**atp2b4 Calcium-transporting ATPase, Danio rerio**

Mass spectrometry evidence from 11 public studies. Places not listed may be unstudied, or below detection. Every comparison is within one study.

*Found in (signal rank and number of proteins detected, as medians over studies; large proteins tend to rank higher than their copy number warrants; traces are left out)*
tectum and habenula	no. 210 of 720 (1 study)
larva	no. 520 of 3700 (2 studies, 290 to 750)
sperm	no. 680 of 4700 (1 study)
larval trunk	no. 790 of 5700 (1 study)
telencephalon	no. 290 of 700 (1 study)
medulla oblongata	no. 320 of 580 (1 study)
eye	no. 740 of 2700 (1 study)
ventricle	no. 1100 of 5000 (1 study)
atrium	no. 1200 of 5300 (1 study)
embryo	no. 880 of 1500 (1 study)
endothelial cells	no. 1100 of 2000 (1 study)
PAC2 cells	no. 2200 of 6400 (1 study)
liver	no. 2600 of 5200 (1 study)